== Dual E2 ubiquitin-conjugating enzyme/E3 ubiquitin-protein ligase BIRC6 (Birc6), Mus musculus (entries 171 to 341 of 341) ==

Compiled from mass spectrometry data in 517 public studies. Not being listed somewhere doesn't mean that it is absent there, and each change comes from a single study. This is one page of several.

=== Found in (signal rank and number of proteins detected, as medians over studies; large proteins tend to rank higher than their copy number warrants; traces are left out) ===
* RAW264.7 cells  no. 2500 of 5300 (3 studies, 1500 to 2500)
* epididymal white adipose tissue  no. 2800 of 6700 (2 studies, 2000 to 3500)
* intestinal organoids  no. 2500 of 5300 (2 studies, 2200 to 2800)
* Paneth cells (Mus musculus with Salmonella enterica)  no. 2300 of 4600 (1 study)
* J774A.1 cells  no. 2600 of 5900 (1 study)
* 1-cell embryo  no. 1700 of 2500 (1 study)
* blastocyst  no. 2500 of 5100 (2 studies, 1500 to 3400)
* skin  no. 2600 of 5500 (2 studies, 1800 to 3300)
* granulosa cells  no. 2000 of 3200 (1 study)
* cardiomyocytes  no. 2600 of 5800 (2 studies, 1500 to 3800)
* Paneth cells  no. 2400 of 4600 (1 study)
* mesangial cells  no. 2100 of 3500 (1 study)
* intestine  no. 2700 of 6000 (4 studies, 1600 to 4800)
* kidney glomerulus  no. 3300 of 8800 (1 study)
* cardiac outflow tract  no. 2800 of 6200 (1 study)
* colon  no. 2500 of 4800 (7 studies, 1400 to 4200)
* Hoxb8-derived neutrophils  no. 2200 of 3900 (1 study)
* hepatocytes  no. 3100 of 7700 (2 studies, 1200 to 5000)
* late 1-cell embryo  no. 2600 of 5200 (2 studies, 2000 to 3200)
* stomach  no. 3200 of 7700 (3 studies, 3000 to 4100)
* cortical cultures (Mus musculus with Human alphaherpesvirus 1)  no. 2300 of 4100 (1 study)
* neuroblastoma tumor  no. 3300 of 8200 (2 studies, 2600 to 4000)
* left atrium  no. 2700 of 5300 (2 studies, 2300 to 3000)
* KP-1 cells  no. 2200 of 3600 (1 study)
* right atrium  no. 2800 of 5500 (2 studies, 2600 to 2900)
* macrophages  no. 2800 of 5500 (2 studies, 2700 to 2900)
* mIMCD-3 cells  no. 2600 of 5100 (2 studies, 1900 to 3400)
* Neuro-2a cells  no. 3200 of 7200 (2 studies, 2600 to 3800)
* Hoxb8-derived macrophages  no. 2700 of 5100 (2 studies, 2600 to 2800)
* late 2-cell embryo  no. 2700 of 5200 (2 studies, 2000 to 3400)
* cerebellum  no. 3100 of 6600 (5 studies, 2700 to 3800)
* bone marrow inflammatory monocytes  no. 3100 of 6700 (1 study)
* calvarial osteoblasts  no. 2700 of 4800 (1 study)
* blood basophils  no. 2300 of 3700 (1 study)
* small intestine  no. 3000 of 6000 (2 studies, 2700 to 3300)
* mast cells  no. 3100 of 6600 (1 study)
* paw skin  no. 3200 of 6900 (2 studies, 2900 to 3500)
* hippocampal neurons  no. 3300 of 7300 (2 studies, 2200 to 4400)
* oocytes  no. 2300 of 3700 (3 studies, 2100 to 2400)
* kidney tubules  no. 3100 of 6100 (2 studies, 2700 to 3400)
* retina  no. 3100 of 6100 (3 studies, 1300 to 3400)
* pancreatic cancer organoids  no. 2900 of 5100 (1 study)
* GT1-7 cells  no. 2500 of 3700 (1 study)
* brown adipose tissue  no. 2900 of 5300 (6 studies, 200 to 4000)
* neural retina  no. 3000 of 5300 (1 study)
* right ventricle  no. 2900 of 4900 (3 studies, 2300 to 2900)
* microglia  no. 3600 of 7400 (3 studies, 3000 to 6100)
* adipose tissue  no. 3400 of 6500 (1 study)
* peritoneal mast cells  no. 2900 of 4700 (1 study)
* left ventricle  no. 3000 of 4900 (4 studies, 2200 to 3600)
* forearm bone  no. 3500 of 6400 (1 study)
* dentate gyrus  no. 3000 of 4700 (1 study)
* forebrain excitatory neurons  no. 3000 of 4700 (1 study)
* small cell lung cancer cells  no. 3400 of 5700 (1 study)
* cecum  no. 2900 of 4200 (1 study)
* femur  no. 3600 of 6200 (1 study)
* pelvis  no. 3600 of 6100 (1 study)
* sciatic nerve  no. 3900 of 7000 (3 studies, 2100 to 4300)
* aorta  no. 3300 of 4800 (1 study)
* midbrain  no. 3400 of 5100 (1 study)
* hypothalamus  no. 3900 of 6700 (4 studies, 3500 to 4400)
* large intestine  no. 4000 of 7300 (1 study)
* hematopoietic progenitor cells  no. 4000 of 6600 (1 study)
* thoracic aorta  no. 4400 of 7900 (1 study)
* gonadal adipose tissue  no. 4000 of 6400 (1 study)
* subcutaneous white adipose tissue  no. 3900 of 6100 (3 studies, 2900 to 4100)
* cultured microglia  no. 4400 of 7000 (1 study)
* peritoneal macrophages  no. 4500 of 6800 (1 study)

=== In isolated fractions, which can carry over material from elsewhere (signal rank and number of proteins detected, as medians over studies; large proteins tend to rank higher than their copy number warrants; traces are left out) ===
* primary myoblasts, cytoplasm  no. 160 of 3800 (1 study)
* hippocampus, P2 membrane fraction  no. 170 of 2900 (1 study)
* neocortex, 80S ribosomes  no. 230 of 2200 (1 study)
* pancreatic cancer cells, cell surface  no. 130 of 590 (1 study)
* embryonic stem cells, nucleus  no. 370 of 4200 (1 study)
* SCLC cells, extracellular vesicles  no. 340 of 2300 (1 study)
* M1 myeloid leukemia cells, cell surface  no. 240 of 800 (1 study)
* cerebral cortex, synaptoneurosomes  no. 780 of 8600 (1 study)
* macrophages, ribosomes  no. 350 of 1400 (1 study)
* pancreas, soluble fraction  no. 820 of 4000 (1 study)
* RAW264.7 cells, phagosomes  no. 700 of 2800 (1 study)
* MH-S cells, extracellular vesicles  no. 920 of 4300 (1 study)
* embryonic stem cells, cytosol  no. 890 of 3300 (1 study)
* heart left ventricle, soluble fraction  no. 1200 of 5500 (1 study)
* gastrocnemius muscle, soluble fraction  no. 1000 of 4300 (1 study)
* stem cells, chromatin  no. 1100 of 4600 (1 study)
* epiblast stem cells, chromatin  no. 1100 of 4000 (1 study)
* bone marrow, cytoplasm  no. 1600 of 7300 (1 study)
* C2C12 cells, cytoplasm  no. 1600 of 6900 (1 study)
* hippocampus, cytosol  no. 1700 of 7800 (1 study)
* cerebral cortex, cytosol  no. 1900 of 8200 (1 study)

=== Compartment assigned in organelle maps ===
* actin-binding proteins  cortical neurons
* cytoplasm  liver

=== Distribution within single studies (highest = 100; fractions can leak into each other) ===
* BV-2 cells 100, cultured microglia 31, microglia 12
* spleen 100, bone marrow 99, stomach 78, lung 77, down to heart 34
* dorsal root ganglion 100, paw skin 89, dorsal spinal cord 48, sciatic nerve 35
* fractions of neural stem cells: cytosol 100, whole 66, nucleus 27

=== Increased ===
* smooth muscle Srf knockout vs Cre-negative control, in whole aorta of Srf-floxed mice treated with tamoxifen: 1.8x (n=6)
* LPS + IL-4 stimulation vs naive, in primary B cells from mouse lymph nodes, activated in culture: 2.2x (n=3)
* activated vs naive, in primary B cells from mouse lymph nodes: 2.3x (n=3)
* LPS and IL-4 (24 h) vs naive, in CD19+ B cells sorted from lymph nodes of adult C57BL/6 mice: 1.8x (n=3)
* anti-CD40 + IL-4 (40 h) vs naive, in B cells purified from lymph nodes of adult C57BL/6 mice: 2.2x (n=3)
* anti-IgM (40 h) vs naive, in B cells purified from lymph nodes of adult C57BL/6 mice: 2.9x (n=3)
* anti-IgM + anti-CD40 (40 h) vs naive, in B cells purified from lymph nodes of adult C57BL/6 mice: 2.9x (n=3)
* anti-IgM + anti-CD40 + IL-4 (40 h) vs naive, in B cells purified from lymph nodes of adult C57BL/6 mice: 3.1x (n=3)
* anti-IgM + IL-4 (40 h) vs naive, in B cells purified from lymph nodes of adult C57BL/6 mice: 3x (n=3)
* CD3/CD28 stimulation for 48 h vs not stimulated, Foxk1 knockout, in CD8+ T cells from wild-type mice: 1.8x (n=4)
* DSS colitis day 10 vs healthy, in decellularized extracellular matrix of colon from mice: 2.6x (n=5)
* day 3 vs day 0 of reprogramming, CYLD-deficient, in mouse embryonic fibroblasts and early iPSC colonies during reprogramming with Yamanaka factors: 1.7x (n=3)
* Suox knockout vs wild type, in liver of mice: 2.2x (n=5)
* partial hepatectomy vs control, in liver of mice: 2.2x (n=7)
* alectinib vs DMSO, in mouse lung tumor-derived cells expressing Eml4-Alk variant 1: 1.9x (n=4)
* 24 h activation with anti-CD3/CD28 vs resting, young mice, in naive CD4+ T cells purified from spleens of mice: 2.8x (n=3)
* valinomycin with oleic acid vs valinomycin alone, in mouse NIH-3T3 fibroblasts: quantified only in Valinomycin + oleic acid (n=3)
* postnatal day 5 vs day 2, in oocytes isolated from mouse ovaries: 1.9x (n=6)
* Ube2h conditional knockout vs wild type, in sorted blood reticulocytes of mice: 1.4x (n=3)
* Ube2h conditional knockout (Vav1-Cre) vs wild type, in sorted blood reticulocytes of mice: 1.4x (n=3)
* Maea conditional knockout (Vav1-Cre) vs wild type, in sorted blood reticulocytes of mice: 1.5x (n=2)

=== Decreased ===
* rapamycin vs no rapamycin, both with anti-IgM + anti-CD40 + IL-4, in primary B cells from mouse lymph nodes, activated in culture: 1.9x (n=3)
* MYCi361 vs untreated, both activated, in primary B cells from mouse lymph nodes: 1.6x (n=3)
* Acly shRNA knockdown vs control, in mouse C3H10T1/2 cells: 1.6x (n=3)
* CYLD-deficient vs wild-type, day 3 of reprogramming, in mouse embryonic fibroblasts and early iPSC colonies during reprogramming with Yamanaka factors: 1.6x (n=3)
* cycloheximide (12 h) vs untreated (12 h), in cultured early preimplantation embryos of mice: 1.7x (n=2)
* heterozygous Chchd10 mutant knock-in vs wild type, in heart tissue of mice: 1.3x (n=4)
* 6-AN/Cys@ZIF-8 (24 h) vs untreated, in mouse Hepa1-6 hepatoma cells: 2.4x (n=4)
* osmotic stress (sucrose 450 mosm/L, 24 h) vs control medium, both mock transfected, in mouse embryonic fibroblast (MEF) cells: 1.7x (n=5)
* osmotic stress (sucrose 450 mosm/L, 24 h) vs control medium, both Bpgm knockdown, in mouse embryonic fibroblast (MEF) cells: 1.7x (n=5)
* valinomycin vs vehicle, in mouse NIH-3T3 fibroblasts: quantified only in DMSO control (n=3)
* postnatal day 15 vs day 10, in oocytes isolated from mouse ovaries: 1.7x (n=6)
* postnatal day 21 vs day 15, in oocytes isolated from mouse ovaries: 1.6x (n=6)
* Stat3 S727 mutant vs wild type, in in vitro differentiated Th17 T cells from mouse: 2x (n=4)

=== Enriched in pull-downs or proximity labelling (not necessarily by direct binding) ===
* astrocyte TurboID pull-down vs tdTomato control pull-down, both PBS-injected, in streptavidin pull-downs of biotinylated proteins from cortex of adult mice with astrocyte-specific AAV expression: 6.9x (n=3)
* astrocyte TurboID pull-down vs tdTomato control pull-down, both LPS-injected, in streptavidin pull-downs of biotinylated proteins from cortex of adult mice with astrocyte-specific AAV expression: 8.5x (n=3)
* Twinkle-K320E-APEX2 vs empty vector, in APEX2 proximity-labelling streptavidin pull-downs from mouse C2C12 myoblasts: quantified only in K320E-APEX2 (n=3)
* anti-Menin pull-down vs control IgG pull-down, in cerebral cortex of E18.5 mouse embryos: quantified only in Menin IP (n=2)
* FLAG-Eif4a2 isoform 1 pull-down vs empty FLAG vector, in anti-FLAG pull-downs from Eif4a2-knockout mouse embryonic stem cells: 4.8x (n=3)
* FLAG-Eif4a2 PTC pull-down vs empty FLAG vector, in anti-FLAG pull-downs from Eif4a2-knockout mouse embryonic stem cells: 80x (n=3)
* R3 peptide pull-down vs A3 control peptide pull-down, in pull-downs with biotinylated peptides from sciatic nerve axoplasm of mice: quantified only in R3 peptide (n=3)
* R4 peptide pull-down vs N4 control peptide pull-down, in pull-downs with biotinylated peptides from sciatic nerve axoplasm of mice: quantified only in R4 peptide (n=3)

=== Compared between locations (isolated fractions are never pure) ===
* cerebellum vs hippocampus, males, in Mus musculus synaptic membranes: 1.8x higher (n=4)
* GFP-positive interneurons vs GFP-negative cells, both from sham mice, in Mus musculus: 2.6x higher (n=6)
* GFP-positive interneurons vs GFP-negative cells, both sham, in Mus musculus: 1.8x lower (n=6)
* dorsal spinal cord vs dorsal root ganglia, in Mus musculus: 2.1x lower (n=6)
* nucleus vs whole cell input, in mouse neural stem cells: 2.5x lower (n=4)
* nucleus vs cytosol, in mouse neural stem cells: 3.7x lower (n=4)
* TIS vs parental cell lysate, in Mus musculus T-cell blasts: 2.8x higher (n=3)
* exosomes vs parental cell lysate, in Mus musculus T-cell blasts: 1.8x lower (n=3)
* exosomes vs parental cell lysate, in Mus musculus T-cell blasts: 1.9x higher (n=3)
* thymus vs spleen, in Mus musculus: 1.5x lower (n=3)

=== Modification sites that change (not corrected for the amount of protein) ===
* S2245 phosphorylation (O88738): 4OHT induction of cRAF-ErT2 (2 h) vs non-induced, both with DMSO, in Erk1-knockout, Erk2-null mouse embryonic stem cells expressing analogue-sensitive Erk2 Q103A and inducible cRAF-ErT2: 1.6x lower (n=3)
* S3601 phosphorylation (O88738): TrkC D240A;D242A knock-in vs wild type, in hippocampus of 4-week-old mice: 1.4x higher (n=4)
* S3601 phosphorylation (O88738): norepinephrine (30 min) vs untreated, in isolated pancreatic islets of mice: 1.4x lower (n=3)
* S3606 phosphorylation (O88738): norepinephrine (30 min) vs untreated, in isolated pancreatic islets of mice: 1.4x lower (n=3)
* S483 phosphorylation (O88738): JAK2 V617F vs wild-type JAK2, both untreated, in mouse Ba/F3 pro-B cells expressing JAK2: 1.5x higher (n=4)
* S485 phosphorylation (O88738): BVD-523 vs no inhibitor, wild-type Erk1, day 3, in mouse NIH3T3 cell clones stably expressing human Erk1: 2.8x higher (n=3)
* S4850 phosphorylation (O88738): 4OHT induction of cRAF-ErT2 (2 h) vs non-induced, both with DMSO, in Erk1-knockout, Erk2-null mouse embryonic stem cells expressing analogue-sensitive Erk2 Q103A and inducible cRAF-ErT2: 2x higher (n=3)
* S4872 phosphorylation (O88738): antimycin A vs untreated, both insulin-stimulated, in mouse 3T3-L1 adipocytes differentiated in culture: 4.7x higher (n=4)
* S493 phosphorylation (O88738): MEK inhibitor vs DMSO, in mouse Ba/F3 pro-B cells expressing JAK2 V617F: 1.6x higher (n=4)
* S546 phosphorylation (O88738): antimycin A vs untreated, both insulin-stimulated, in mouse 3T3-L1 adipocytes differentiated in culture: 2.3x higher (n=4)
* S550 phosphorylation (O88738): human ULK1 re-expression vs vector control, both starved in HBSS, in ULK1/ULK2 double knockout mouse embryonic fibroblasts: 17x higher (n=5)
* S580 phosphorylation (O88738): dexamethasone vs untreated, both insulin-stimulated, in mouse 3T3-L1 adipocytes differentiated in culture: 1.7x lower (n=4)
* S580 phosphorylation (O88738): dexamethasone vs untreated, both unstimulated, in mouse 3T3-L1 adipocytes differentiated in culture: 1.8x lower (n=4)
* S580 phosphorylation (O88738): JAK2 V617F vs wild-type JAK2, both untreated, in mouse Ba/F3 pro-B cells expressing JAK2: 1.7x lower (n=4)
* S584 phosphorylation (O88738): dexamethasone vs untreated, both insulin-stimulated, in mouse 3T3-L1 adipocytes differentiated in culture: 3.4x lower (n=4)
* S584 phosphorylation (O88738): JAK2 V617F vs wild-type JAK2, both untreated, in mouse Ba/F3 pro-B cells expressing JAK2: 2.1x lower (n=4)
* S584 phosphorylation (O88738): 24 h of epiblast-like cell induction vs untreated, in mouse embryonic stem cells (E14TG2a) differentiated towards epiblast-like cells: 5.1x higher (n=4)
* S584 phosphorylation (O88738): 4OHT induction of cRAF-ErT2 (2 h) vs non-induced, both with DMSO, in Erk1-knockout, Erk2-null mouse embryonic stem cells expressing analogue-sensitive Erk2 Q103A and inducible cRAF-ErT2: 2.6x higher (n=3)
* S584 phosphorylation (O88738): 1-NM-PP1 vs DMSO pretreatment, both with 4OHT induction, in Erk1-knockout, Erk2-null mouse embryonic stem cells expressing analogue-sensitive Erk2 Q103A and inducible cRAF-ErT2: 2.2x lower (n=3)
* S584 phosphorylation (O88738): Fgfr2 lacking exon 18 fused to Bicc1 vs full-length Fgfr2 fused to Bicc1, in mouse NMuMG mammary epithelial cells stably expressing the indicated construct: 1.8x higher (n=3)
* S593 phosphorylation (O88738): dexamethasone vs untreated, both insulin-stimulated, in mouse 3T3-L1 adipocytes differentiated in culture: 1.6x lower (n=4)
* S593 phosphorylation (O88738): antimycin A vs untreated, both insulin-stimulated, in mouse 3T3-L1 adipocytes differentiated in culture: 1.8x higher (n=4)
* S593 phosphorylation (O88738): dexamethasone vs untreated, both unstimulated, in mouse 3T3-L1 adipocytes differentiated in culture: 2x lower (n=4)
* S593 phosphorylation (O88738): human ULK1 re-expression vs vector control, both starved in HBSS, in ULK1/ULK2 double knockout mouse embryonic fibroblasts: 2x higher (n=5)